Vibrio parahaemolyticus arcA two-component system response regulator ArcA

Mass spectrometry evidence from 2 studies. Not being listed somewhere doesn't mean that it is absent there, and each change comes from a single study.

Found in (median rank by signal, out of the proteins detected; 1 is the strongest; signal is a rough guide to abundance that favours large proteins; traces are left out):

  biofilm; no. 170 of 1600 (1 study)
  cultured cells; no. 250 of 2200 (1 study)

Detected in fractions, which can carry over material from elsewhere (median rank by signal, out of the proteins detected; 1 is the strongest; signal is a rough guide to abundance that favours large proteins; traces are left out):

  cultured cells, culture medium; no. 210 of 1200 (1 study)